protein kinase C-binding protein 1 isoform X11 (zmynd8), Xenopus laevis

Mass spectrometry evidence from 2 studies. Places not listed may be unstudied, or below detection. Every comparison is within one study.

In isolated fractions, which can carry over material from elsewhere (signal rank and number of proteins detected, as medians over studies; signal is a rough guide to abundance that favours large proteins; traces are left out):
egg extract, chromatin	rank 200 of 1200 (1 study)

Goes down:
UV-C irradiated DNA vs untreated DNA, in sperm chromatin re-isolated from Xenopus laevis egg extract: 2.1-fold (n=4)
UV-C (2000 J/m2) treated vs untreated sperm chromatin, both in mock-depleted extract, in chromatin-bound proteins from sperm chromatin incubated in Xenopus laevis egg extract: 1.6-fold (n=4)